# Candida albicans Acetyl-CoA acetyltransferase (ERG10)

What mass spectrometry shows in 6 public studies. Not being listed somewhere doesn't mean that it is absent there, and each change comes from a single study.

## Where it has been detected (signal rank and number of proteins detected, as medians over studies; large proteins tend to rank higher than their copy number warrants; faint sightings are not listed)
cultured cells — rank 44 of 3600 (3 studies, 41 to 150)
bone marrow-derived macrophages (Mus musculus with Candida albicans) — rank 480 of 9300 (1 study)

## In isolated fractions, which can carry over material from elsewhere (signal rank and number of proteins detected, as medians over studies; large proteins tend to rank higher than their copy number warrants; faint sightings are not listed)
cultured cells, mitochondria — rank 160 of 2000 (1 study)
biofilm, extracellular vesicles — rank 100 of 400 (1 study)